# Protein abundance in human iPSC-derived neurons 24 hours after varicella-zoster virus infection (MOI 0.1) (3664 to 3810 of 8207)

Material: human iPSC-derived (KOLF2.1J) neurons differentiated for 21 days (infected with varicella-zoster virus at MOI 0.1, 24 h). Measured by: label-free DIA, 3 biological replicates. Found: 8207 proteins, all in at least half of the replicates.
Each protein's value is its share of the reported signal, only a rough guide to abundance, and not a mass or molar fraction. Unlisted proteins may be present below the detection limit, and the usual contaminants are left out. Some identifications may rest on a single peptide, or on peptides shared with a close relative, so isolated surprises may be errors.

* LMF1 [Q96S06] [18 ppm]
* ELAPOR2 [A8MWY0] [18 ppm]
* IDS [P22304] [18 ppm]
* TMEM256 [Q8N2U0] [18 ppm, detected in 2 of 3]
* ASL [P04424] [18 ppm]
* GK/GK3 [P32189] [18 ppm]
* HMGCL [P35914] [18 ppm]
* SLC7A14 [Q8TBB6] [18 ppm]
* YIPF4 [Q9BSR8] [18 ppm]
* LRRC4 [Q9HBW1] [18 ppm]
* VMP1 [Q96GC9] [18 ppm]
* BRD3 [Q15059] [18 ppm]
* ANAPC4 [Q9UJX5] [18 ppm]
* ZMYM2 [Q9UBW7] [18 ppm]
* TRAPPC10 [P48553] [18 ppm]
* ADPGK [Q9BRR6] [18 ppm]
* NELFCD [Q8IXH7] [18 ppm]
* EZR [P15311] [18 ppm]
* CDC23 [Q9UJX2] [18 ppm]
* STARD3NL [O95772] [18 ppm]
* CELF2 [O95319] [18 ppm]
* MDN1 [Q9NU22] [18 ppm]
* GOPC [Q9HD26] [18 ppm]
* AP4E1 [Q9UPM8] [18 ppm]
* BACE1 [P56817] [18 ppm]
* AUP1 [Q9Y679] [18 ppm]
* NEK1 [Q96PY6] [18 ppm]
* GNL3 [Q9BVP2] [18 ppm]
* ZC3HC1 [Q86WB0] [18 ppm]
* WASH6P/WASH4P/WASH2P/… [Q9NQA3] [18 ppm]
* SEL1L [Q9UBV2] [18 ppm]
* NUP37 [Q8NFH4] [18 ppm]
* OS9 [Q13438] [18 ppm]
* ARL6 [Q9H0F7] [18 ppm]
* GDAP2 [Q9NXN4] [18 ppm]
* AMFR [Q9UKV5] [18 ppm]
* LIMK1 [P53667] [18 ppm]
* RNF25 [Q96BH1] [18 ppm]
* COG2 [Q14746] [18 ppm]
* TRIM32 [Q13049] [18 ppm]
* CELSR3 [Q9NYQ7] [18 ppm]
* DPP9 [Q86TI2] [18 ppm]
* FOCAD [Q5VW36] [18 ppm]
* DPH5 [Q9H2P9] [18 ppm]
* SYT17 [Q9BSW7] [18 ppm]
* TRAPPC8 [Q9Y2L5] [18 ppm]
* PAPOLA [P51003] [18 ppm]
* HPF1 [Q9NWY4] [18 ppm]
* WASH2P/WASH3P/WASHC1 [Q6VEQ5] [18 ppm]
* ADGRL1 [O94910] [18 ppm]
* PAF1 [Q8N7H5] [18 ppm]
* HEATR1 [Q9H583] [18 ppm]
* APLP1 [P51693] [18 ppm]
* SELENOF [O60613] [18 ppm]
* CCS [O14618] [18 ppm]
* B3GALT6 [Q96L58] [18 ppm]
* DGLUCY [Q7Z3D6] [18 ppm]
* FAM171B [Q6P995] [18 ppm]
* CEMIP2 [Q9UHN6] [18 ppm]
* SERPINB1 [P30740] [18 ppm]
* RABL2A/RABL2B [Q9UBK7] [18 ppm]
* NPC1 [O15118] [18 ppm]
* CWC27 [Q6UX04] [18 ppm]
* ADAM22 [Q9P0K1] [18 ppm]
* CRNKL1 [Q9BZJ0] [18 ppm]
* CHP1 [Q99653] [18 ppm]
* PML [P29590] [18 ppm]
* MTMR6 [Q9Y217] [18 ppm]
* WNK1 [Q9H4A3] [18 ppm]
* SYMPK [Q92797] [18 ppm]
* QRICH1 [Q2TAL8] [18 ppm]
* GPRIN3 [Q6ZVF9] [18 ppm]
* OSBPL2 [Q9H1P3] [18 ppm]
* RPS4Y1 [P22090] [18 ppm]
* YIPF3 [Q9GZM5] [18 ppm]
* EXTL2 [Q9UBQ6] [17 ppm]
* ZMIZ1 [Q9ULJ6] [17 ppm]
* ABCB10 [Q9NRK6] [17 ppm]
* FAM98A [Q8NCA5] [17 ppm]
* UBTD2 [Q8WUN7] [17 ppm]
* RBBP5 [Q15291] [17 ppm]
* CELF5 [Q8N6W0] [17 ppm]
* UCK1/UCK2 [Q9HA47] [17 ppm]
* SORBS1 [Q9BX66] [17 ppm]
* ATG9A [Q7Z3C6] [17 ppm]
* ERG28 [Q9UKR5] [17 ppm]
* TARBP2 [Q15633] [17 ppm]
* PLEKHA6 [Q9Y2H5] [17 ppm]
* PPP1R3F [Q6ZSY5] [17 ppm]
* B4GALNT1 [Q00973] [17 ppm]
* SLC7A3 [Q8WY07] [17 ppm]
* RAPGEF2 [Q9Y4G8] [17 ppm]
* SLIT1 [O75093] [17 ppm]
* PPP6R1 [Q9UPN7] [17 ppm]
* D2HGDH [Q8N465] [17 ppm]
* NTRK3/NTRK2 [Q16288] [17 ppm]
* TSR2 [Q969E8] [17 ppm]
* GPM6B [Q13491] [17 ppm]
* BRIX1 [Q8TDN6] [17 ppm]
* PLEKHA1 [Q9HB21] [17 ppm]
* AK5 [Q9Y6K8] [17 ppm]
* TCEAL5/TCEAL3 [Q5H9L2] [17 ppm]
* UBTF [P17480] [17 ppm]
* SUPT4H1 [P63272] [17 ppm]
* SUSD2 [Q9UGT4] [17 ppm]
* AP4S1 [Q9Y587] [17 ppm]
* BACH2 [Q9BYV9] [17 ppm]
* NUP153 [P49790] [17 ppm]
* ASCC2 [Q9H1I8] [17 ppm]
* NDUFV3 [P56181] [17 ppm]
* PPP1R9A [Q9ULJ8] [17 ppm]
* SMARCAD1 [Q9H4L7] [17 ppm]
* NUP188 [Q5SRE5] [17 ppm]
* GALNS [P34059] [17 ppm]
* RNF20 [Q5VTR2] [17 ppm]
* WASHC2A/WASHC2C [Q641Q2] [17 ppm]
* ELP2 [Q6IA86] [17 ppm]
* SCO2 [O43819] [17 ppm]
* CD55 [P08174] [17 ppm]
* PHLDB1 [Q86UU1] [17 ppm]
* LARP4B [Q92615] [17 ppm]
* PTRHD1 [Q6GMV3] [17 ppm]
* RSF1 [Q96T23] [17 ppm]
* DNPEP [Q9ULA0] [17 ppm]
* ANKRD44/ANKRD28 [Q8N8A2] [17 ppm]
* SHC4/SHC1 [Q6S5L8] [17 ppm]
* GNB4 [Q9HAV0] [17 ppm]
* NEB/NEBL [P20929] [17 ppm]
* AK4 [P27144] [17 ppm]
* TRAPPC14 [Q8WVR3] [17 ppm]
* EBF3/EBF4/EBF1 [Q9H4W6] [17 ppm]
* GALC [P54803] [17 ppm]
* MT-CYB [P00156] [17 ppm]
* UBQLN2 [Q9UHD9] [17 ppm]
* PRICKLE2 [Q7Z3G6] [17 ppm]
* MTFP1 [Q9UDX5] [17 ppm]
* SDC1 [P18827] [17 ppm]
* PELI2 [Q9HAT8] [17 ppm]
* NELFA [Q9H3P2] [17 ppm]
* MSRB2 [Q9Y3D2] [17 ppm]
* SLC30A1 [Q9Y6M5] [17 ppm]
* TELO2 [Q9Y4R8] [17 ppm]
* HLA-G [P17693] [17 ppm]
* SPNS1 [Q9H2V7] [17 ppm]
* WDR45B [Q5MNZ6] [17 ppm]
* PGBD5 [Q8N414] [17 ppm]
* GCA [P28676] [17 ppm]